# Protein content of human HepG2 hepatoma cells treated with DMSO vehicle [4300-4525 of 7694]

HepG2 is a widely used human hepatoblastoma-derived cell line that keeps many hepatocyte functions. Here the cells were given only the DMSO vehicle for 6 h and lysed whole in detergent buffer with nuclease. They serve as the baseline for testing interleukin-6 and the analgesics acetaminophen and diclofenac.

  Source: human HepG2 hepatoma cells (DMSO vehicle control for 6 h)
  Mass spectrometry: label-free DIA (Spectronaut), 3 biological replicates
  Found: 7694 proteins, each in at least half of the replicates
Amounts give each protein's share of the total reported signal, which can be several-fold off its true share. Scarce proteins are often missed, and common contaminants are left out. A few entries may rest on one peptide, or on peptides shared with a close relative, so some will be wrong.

  HTT – Huntingtin [P42858]: 15 ppm
  URI1 – Unconventional prefoldin RPB5 interactor 1 [O94763]: 15 ppm
  VPS72 – Vacuolar protein sorting-associated protein 72 homolog [Q15906]: 15 ppm
  TMEM41B – Transmembrane protein 41B [Q5BJD5]: 15 ppm
  GNAI1 – Guanine nucleotide-binding protein G(i) subunit alpha-1 [P63096]: 15 ppm
  GTPBP3 – 5-taurinomethyluridine-[tRNA] synthase subunit GTPB3, mitochondrial [Q969Y2]: 15 ppm
  PIGG – GPI ethanolamine phosphate transferase 2, catalytic subunit [Q5H8A4]: 15 ppm
  STAG1 – Cohesin subunit SA-1 [Q8WVM7]: 15 ppm
  KAT7 – Histone acetyltransferase KAT7 [O95251]: 15 ppm
  CIT – Citron Rho-interacting kinase [O14578]: 15 ppm
  NAXD – ATP-dependent (S)-NAD(P)H-hydrate dehydratase [Q8IW45]: 15 ppm
  CRYBG1 – Beta/gamma crystallin domain-containing protein 1 [Q9Y4K1]: 15 ppm
  TMEM126A – Transmembrane protein 126A [Q9H061]: 15 ppm
  C2CD5 – C2 domain-containing protein 5 [Q86YS7]: 15 ppm
  MTPN – Myotrophin [P58546]: 15 ppm
  GLTP – Glycolipid transfer protein [Q9NZD2]: 15 ppm
  NDC1 – Nucleoporin NDC1 [Q9BTX1]: 15 ppm
  PTGR3 – Prostaglandin reductase 3 [Q8N4Q0]: 15 ppm
  MAN1A2 – Mannosyl-oligosaccharide 1,2-alpha-mannosidase IB [O60476]: 15 ppm
  FKBP14 – Peptidyl-prolyl cis-trans isomerase FKBP14 [Q9NWM8]: 15 ppm
  PLEKHF2 – Pleckstrin homology domain-containing family F member 2 [Q9H8W4]: 15 ppm
  LACTB – Serine beta-lactamase-like protein LACTB, mitochondrial [P83111]: 15 ppm
  PXN – Paxillin [P49023]: 15 ppm
  BCR – Breakpoint cluster region protein [P11274]: 15 ppm
  PGAM2 – Phosphoglycerate mutase 2 [P15259]: 15 ppm
  OARD1 – ADP-ribose glycohydrolase OARD1 [Q9Y530]: 15 ppm
  IKBKB – Inhibitor of nuclear factor kappa-B kinase subunit beta [O14920]: 15 ppm
  G6PC3 – Glucose-6-phosphatase 3 [Q9BUM1]: 15 ppm
  BOK – Bcl-2-related ovarian killer protein [Q9UMX3]: 15 ppm
  STK10 – Serine/threonine-protein kinase 10 [O94804]: 15 ppm
  TSPAN6 – Tetraspanin-6 [O43657]: 15 ppm
  POGLUT2 – Protein O-glucosyltransferase 2 [Q6UW63]: 15 ppm
  EIF1AD – Probable RNA-binding protein EIF1AD [Q8N9N8]: 15 ppm
  PPP1R11 – E3 ubiquitin-protein ligase PPP1R11 [O60927]: 15 ppm
  HSD3B7 – 3 beta-hydroxysteroid dehydrogenase type 7 [Q9H2F3]: 15 ppm
  SLC6A11 – Sodium- and chloride-dependent GABA transporter 3 [P48066]: 15 ppm
  NIPSNAP3A – Protein NipSnap homolog 3A [Q9UFN0]: 15 ppm
  ANXA2 – Annexin A2 [P07355]: 15 ppm
  DERL2 – Derlin-2 [Q9GZP9]: 15 ppm
  LRRC41 – Leucine-rich repeat-containing protein 41 [Q15345]: 15 ppm
  ITPR3 – Inositol 1,4,5-trisphosphate-gated calcium channel ITPR3 [Q14573]: 15 ppm
  AGTRAP – Type-1 angiotensin II receptor-associated protein [Q6RW13]: 15 ppm
  TMEM192 – Transmembrane protein 192 [Q8IY95]: 15 ppm
  CBL – E3 ubiquitin-protein ligase CBL [P22681]: 15 ppm
  VAMP3 – Vesicle-associated membrane protein 3 [Q15836]: 15 ppm
  PRDM2 – PR domain zinc finger protein 2 [Q13029]: 15 ppm
  TAF5 – Transcription initiation factor TFIID subunit 5 [Q15542]: 15 ppm
  HPCAL1 – Hippocalcin-like protein 1 [P37235]: 15 ppm
  EXT2 – Exostosin-2 [Q93063]: 15 ppm
  ITGAV – Integrin alpha-V [P06756]: 15 ppm
  CAMKMT – Calmodulin-lysine N-methyltransferase [Q7Z624]: 14 ppm
  RPS6KB2 – Ribosomal protein S6 kinase beta-2 [Q9UBS0]: 14 ppm
  FBXO3 – F-box only protein 3 [Q9UK99]: 14 ppm
  UBE2C – Ubiquitin-conjugating enzyme E2 C [O00762]: 14 ppm
  TARBP2 – RISC-loading complex subunit TARBP2 [Q15633]: 14 ppm
  STK35 – Serine/threonine-protein kinase 35 [Q8TDR2]: 14 ppm
  S100A6 – Protein S100-A6 [P06703]: 14 ppm
  STEEP1 – STING ER exit protein [Q9H5V9]: 14 ppm
  CIR1 – Corepressor interacting with RBPJ 1 [Q86X95]: 14 ppm
  ODR4 – Protein odr-4 homolog [Q5SWX8]: 14 ppm
  GABARAP – Gamma-aminobutyric acid receptor-associated protein [O95166]: 14 ppm
  RBPJ – Recombining binding protein suppressor of hairless [Q06330]: 14 ppm
  HAUS2 – HAUS augmin-like complex subunit 2 [Q9NVX0]: 14 ppm
  GNPAT – Dihydroxyacetone phosphate acyltransferase [O15228]: 14 ppm
  TXNDC11 – Thioredoxin domain-containing protein 11 [Q6PKC3]: 14 ppm
  CCDC18 – Coiled-coil domain-containing protein 18 [Q5T9S5]: 14 ppm
  ERGIC3 – Endoplasmic reticulum-Golgi intermediate compartment protein 3 [Q9Y282]: 14 ppm
  NR2F2 – COUP transcription factor 2 [P24468]: 14 ppm
  HMGN3 – High mobility group nucleosome-binding domain-containing protein 3 [Q15651]: 14 ppm
  RPAP1 – RNA polymerase II-associated protein 1 [Q9BWH6]: 14 ppm
  EXOC1 – Exocyst complex component 1 [Q9NV70]: 14 ppm
  UBR3 – E3 ubiquitin-protein ligase UBR3 [Q6ZT12]: 14 ppm
  STX12 – Syntaxin-12 [Q86Y82]: 14 ppm
  EAPP – E2F-associated phosphoprotein [Q56P03]: 14 ppm
  INPP5D – Phosphatidylinositol 3,4,5-trisphosphate 5-phosphatase 1 [Q92835]: 14 ppm
  ATOX1 – Copper transport protein ATOX1 [O00244]: 14 ppm
  PDCD2L – Programmed cell death protein 2-like [Q9BRP1]: 14 ppm
  MTERF3 – Transcription termination factor 3, mitochondrial [Q96E29]: 14 ppm
  SLU7 – Pre-mRNA-splicing factor SLU7 [O95391]: 14 ppm
  NFYC – Nuclear transcription factor Y subunit gamma [Q13952]: 14 ppm
  ALAS1 – 5-aminolevulinate synthase, non-specific, mitochondrial [P13196]: 14 ppm
  VPS13C – Intermembrane lipid transfer protein VPS13C [Q709C8]: 14 ppm
  KRTCAP2 – Dolichyl-diphosphooligosaccharide--protein glycosyltransferase subunit KCP2 [Q8N6L1]: 14 ppm
  ARL2BP – ADP-ribosylation factor-like protein 2-binding protein [Q9Y2Y0]: 14 ppm
  PEX13 – Peroxisomal membrane protein PEX13 [Q92968]: 14 ppm
  RPS6KB1 – Ribosomal protein S6 kinase beta-1 [P23443]: 14 ppm
  TBC1D22A – TBC1 domain family member 22A [Q8WUA7]: 14 ppm
  MED24 – Mediator of RNA polymerase II transcription subunit 24 [O75448]: 14 ppm
  MRPL33 – Large ribosomal subunit protein bL33m [O75394]: 14 ppm
  RPP40 – Ribonuclease P protein subunit p40 [O75818]: 14 ppm
  AQP11 – Aquaporin-11 [Q8NBQ7]: 14 ppm
  TYW5 – tRNA wybutosine-synthesizing protein 5 [A2RUC4]: 14 ppm
  FSAF1 – 40S small subunit processome assembly factor 1 [Q8NDD1]: 14 ppm
  SPIN1 – Spindlin-1 [Q9Y657]: 14 ppm
  EIF4EBP1 – Eukaryotic translation initiation factor 4E-binding protein 1 [Q13541]: 14 ppm
  MAK16 – Protein MAK16 homolog [Q9BXY0]: 14 ppm
  TJAP1 – Tight junction-associated protein 1 [Q5JTD0]: 14 ppm
  NT5DC3 – 5'-nucleotidase domain-containing protein 3 [Q86UY8]: 14 ppm
  FUNDC2 – FUN14 domain-containing protein 2 [Q9BWH2]: 14 ppm
  ADAT3 – Probable inactive tRNA-specific adenosine deaminase-like protein 3 [Q96EY9]: 14 ppm
  LTN1 – E3 ubiquitin-protein ligase listerin [O94822]: 14 ppm
  APTX – Aprataxin [Q7Z2E3]: 14 ppm
  SOX8 – Transcription factor SOX-8 [P57073]: 14 ppm
  MYADM – Myeloid-associated differentiation marker [Q96S97]: 14 ppm
  TAF4 – Transcription initiation factor TFIID subunit 4 [O00268]: 14 ppm
  INTS3 – Integrator complex subunit 3 [Q68E01]: 14 ppm
  P3H3 – Prolyl 3-hydroxylase 3 [Q8IVL6]: 14 ppm
  H1-3 – Histone H1.3 [P16402]: 14 ppm
  ZNF687 – Zinc finger protein 687 [Q8N1G0]: 14 ppm
  UBE2A – Ubiquitin-conjugating enzyme E2 A [P49459]: 14 ppm
  NUPR1 – Nuclear protein 1 [O60356]: 14 ppm
  RAD18 – E3 ubiquitin-protein ligase RAD18 [Q9NS91]: 14 ppm
  ACP6 – Lysophosphatidic acid phosphatase type 6 [Q9NPH0]: 14 ppm
  NGLY1 – Peptide-N(4)-(N-acetyl-beta-glucosaminyl)asparagine amidase [Q96IV0]: 14 ppm
  VPS28 – Vacuolar protein sorting-associated protein 28 homolog [Q9UK41]: 14 ppm
  WDR11 – WD repeat-containing protein 11 [Q9BZH6]: 14 ppm
  PRC1 – Protein regulator of cytokinesis 1 [O43663]: 14 ppm
  HEXIM2 – Protein HEXIM2 [Q96MH2]: 14 ppm
  CENPC – Centromere protein C [Q03188]: 14 ppm
  IL1RN – Interleukin-1 receptor antagonist protein [P18510]: 14 ppm
  GCKR – Glucokinase regulatory protein [Q14397]: 14 ppm
  PIK3C2A – Phosphatidylinositol 4-phosphate 3-kinase C2 domain-containing subunit alpha [O00443]: 14 ppm
  NMD3 – 60S ribosomal export protein NMD3 [Q96D46]: 14 ppm
  PRUNE1 – Exopolyphosphatase PRUNE1 [Q86TP1]: 14 ppm
  OSBPL3 – Oxysterol-binding protein-related protein 3 [Q9H4L5]: 14 ppm
  BRD7 – Bromodomain-containing protein 7 [Q9NPI1]: 14 ppm
  MLF2 – Myeloid leukemia factor 2 [Q15773]: 14 ppm
  PARG – Poly(ADP-ribose) glycohydrolase [Q86W56]: 14 ppm
  ARRB2 – Beta-arrestin-2 [P32121]: 14 ppm
  SLC25A12 – Electrogenic aspartate/glutamate antiporter SLC25A12, mitochondrial [O75746]: 14 ppm
  CIP2A – Protein CIP2A [Q8TCG1]: 14 ppm
  CIC – Protein capicua homolog [Q96RK0]: 14 ppm
  SUGCT – Succinyl-CoA:glutarate CoA-transferase [Q9HAC7]: 14 ppm
  PUDP – Pseudouridine-5'-phosphatase [Q08623]: 14 ppm
  TBK1 – Serine/threonine-protein kinase TBK1 [Q9UHD2]: 14 ppm
  ZNF791 – Zinc finger protein 791 [Q3KP31]: 14 ppm
  ZMYM2 – Zinc finger MYM-type protein 2 [Q9UBW7]: 14 ppm
  GTF2E1 – General transcription factor IIE subunit 1 [P29083]: 14 ppm
  BORCS5 – BLOC-1-related complex subunit 5 [Q969J3]: 14 ppm
  EGFR – Epidermal growth factor receptor [P00533]: 14 ppm
  GPBP1 – Vasculin [Q86WP2]: 14 ppm
  GCAT – 2-amino-3-ketobutyrate coenzyme A ligase, mitochondrial [O75600]: 14 ppm
  C1orf122 – Uncharacterized protein C1orf122 [Q6ZSJ8]: 14 ppm
  SULT1C2 – Sulfotransferase 1C2 [O00338]: 14 ppm
  RIOK2 – Serine/threonine-protein kinase RIO2 [Q9BVS4]: 14 ppm
  RAB17 – Ras-related protein Rab-17 [Q9H0T7]: 14 ppm
  DNAAF10 – Dynein axonemal assembly factor 10 [Q96MX6]: 14 ppm
  SRCAP – Helicase SRCAP [Q6ZRS2]: 14 ppm
  SMOC1 – SPARC-related modular calcium-binding protein 1 [Q9H4F8]: 14 ppm
  KANK4 – KN motif and ankyrin repeat domain-containing protein 4 [Q5T7N3]: 14 ppm
  PTMS – Parathymosin [P20962]: 14 ppm
  XPNPEP3 – Xaa-Pro aminopeptidase 3 [Q9NQH7]: 14 ppm
  CDK4 – Cyclin-dependent kinase 4 [P11802]: 14 ppm
  MLLT10 – Protein AF-10 [P55197]: 14 ppm
  PALMD – Palmdelphin [Q9NP74]: 14 ppm
  GATA4 – Transcription factor GATA-4 [P43694]: 14 ppm
  UIMC1 – BRCA1-A complex subunit RAP80 [Q96RL1]: 14 ppm
  OXR1 – Oxidation resistance protein 1 [Q8N573]: 14 ppm
  RABAC1 – Prenylated Rab acceptor protein 1 [Q9UI14]: 14 ppm
  KANK1 – KN motif and ankyrin repeat domain-containing protein 1 [Q14678]: 14 ppm
  LPGAT1 – Acyl-CoA:lysophosphatidylglycerol acyltransferase 1 [Q92604]: 14 ppm
  STAT5A – Signal transducer and activator of transcription 5A [P42229]: 14 ppm
  PXMP2 – Peroxisomal membrane protein 2 [Q9NR77]: 14 ppm
  BAZ2A – Bromodomain adjacent to zinc finger domain protein 2A [Q9UIF9]: 14 ppm
  RABIF – Guanine nucleotide exchange factor MSS4 [P47224]: 14 ppm
  SP1 – Transcription factor Sp1 [P08047]: 14 ppm
  AAK1 – AP2-associated protein kinase 1 [Q2M2I8]: 14 ppm
  RNF5 – E3 ubiquitin-protein ligase RNF5 [Q99942]: 14 ppm
  YEATS4 – YEATS domain-containing protein 4 [O95619]: 14 ppm
  TGFBI – Transforming growth factor-beta-induced protein ig-h3 [Q15582]: 14 ppm
  PRKRIP1 – PRKR-interacting protein 1 [Q9H875]: 14 ppm
  NAA40 – N-alpha-acetyltransferase 40 [Q86UY6]: 14 ppm
  LAGE3 – EKC/KEOPS complex subunit LAGE3 [Q14657]: 14 ppm
  BCKDHB – 2-oxoisovalerate dehydrogenase subunit beta, mitochondrial [P21953]: 14 ppm
  SLC19A1 – Reduced folate transporter [P41440]: 14 ppm
  EXOC5 – Exocyst complex component 5 [O00471]: 14 ppm
  SNX15 – Sorting nexin-15 [Q9NRS6]: 13 ppm
  SH2D4A – SH2 domain-containing protein 4A [Q9H788]: 13 ppm
  PPIE – Peptidyl-prolyl cis-trans isomerase E [Q9UNP9]: 13 ppm
  CDC42BPB – Serine/threonine-protein kinase MRCK beta [Q9Y5S2]: 13 ppm
  ENTPD6 – Ectonucleoside triphosphate diphosphohydrolase 6 [O75354]: 13 ppm
  HRAS – GTPase HRas [P01112]: 13 ppm
  C4BPA – C4b-binding protein alpha chain [P04003]: 13 ppm
  GOLM2 – Protein GOLM2 [Q6P4E1]: 13 ppm
  MICOS13 – MICOS complex subunit MIC13 [Q5XKP0]: 13 ppm
  MT-ND5 – NADH-ubiquinone oxidoreductase chain 5 [P03915]: 13 ppm
  LSM1 – U6 snRNA-associated Sm-like protein LSm1 [O15116]: 13 ppm
  PLA2G15 – Lysosomal phospholipase A and acyltransferase [Q8NCC3]: 13 ppm
  VMA12 – Vacuolar ATPase assembly protein VMA12 [Q8N511]: 13 ppm
  YIF1B – Protein YIF1B [Q5BJH7]: 13 ppm
  HMG20A – High mobility group protein 20A [Q9NP66]: 13 ppm
  BECN1 – Beclin-1 [Q14457]: 13 ppm
  CREB3L2 – Cyclic AMP-responsive element-binding protein 3-like protein 2 [Q70SY1]: 13 ppm
  WIZ – Protein Wiz [O95785]: 13 ppm
  TECPR2 – Tectonin beta-propeller repeat-containing protein 2 [O15040]: 13 ppm
  UBE2G2 – Ubiquitin-conjugating enzyme E2 G2 [P60604]: 13 ppm
  TMED8 – Protein TMED8 [Q6PL24]: 13 ppm
  COQ5 – 2-methoxy-6-polyprenyl-1,4-benzoquinol methylase, mitochondrial [Q5HYK3]: 13 ppm
  SLC46A1 – Proton-coupled folate transporter [Q96NT5]: 13 ppm
  RRAGC – Ras-related GTP-binding protein C [Q9HB90]: 13 ppm
  SMAD1 – Mothers against decapentaplegic homolog 1 [Q15797]: 13 ppm
  MT-ND4 – NADH-ubiquinone oxidoreductase chain 4 [P03905]: 13 ppm
  WWP1 – NEDD4-like E3 ubiquitin-protein ligase WWP1 [Q9H0M0]: 13 ppm
  EBAG9 – Receptor-binding cancer antigen expressed on SiSo cells [O00559]: 13 ppm
  SH3PXD2A – SH3 and PX domain-containing protein 2A [Q5TCZ1]: 13 ppm
  MSRA – Mitochondrial peptide methionine sulfoxide reductase [Q9UJ68]: 13 ppm
  TNIK – TRAF2 and NCK-interacting protein kinase [Q9UKE5]: 13 ppm
  SMG9 – Nonsense-mediated mRNA decay factor SMG9 [Q9H0W8]: 13 ppm
  ABCC1 – Multidrug resistance-associated protein 1 [P33527]: 13 ppm
  AGR2 – Anterior gradient protein 2 homolog [O95994]: 13 ppm
  RAB12 – Ras-related protein Rab-12 [Q6IQ22]: 13 ppm
  FMR1 – Fragile X messenger ribonucleoprotein 1 [Q06787]: 13 ppm
  MAP3K4 – Mitogen-activated protein kinase kinase kinase 4 [Q9Y6R4]: 13 ppm
  PROS1 – Vitamin K-dependent protein S [P07225]: 13 ppm
  CCNT1 – Cyclin-T1 [O60563]: 13 ppm
  RGPD1/RGPD2 – RANBP2-like and GRIP domain-containing protein 1 [P0DJD0]: 13 ppm
  IRF3 – Interferon regulatory factor 3 [Q14653]: 13 ppm
  ACBD5 – Acyl-CoA-binding domain-containing protein 5 [Q5T8D3]: 13 ppm
  CBLL1 – E3 ubiquitin-protein ligase Hakai [Q75N03]: 13 ppm
  HACL1 – 2-hydroxyacyl-CoA lyase 1 [Q9UJ83]: 13 ppm
  COL12A1 – Collagen alpha-1(XII) chain [Q99715]: 13 ppm
  KLHL14 – Kelch-like protein 14 [Q9P2G3]: 13 ppm
  FOXP4 – Forkhead box protein P4 [Q8IVH2]: 13 ppm
  RASA1 – Ras GTPase-activating protein 1 [P20936]: 13 ppm
  RACGAP1 – Rac GTPase-activating protein 1 [Q9H0H5]: 13 ppm
  ATXN1L – Ataxin-1-like [P0C7T5]: 13 ppm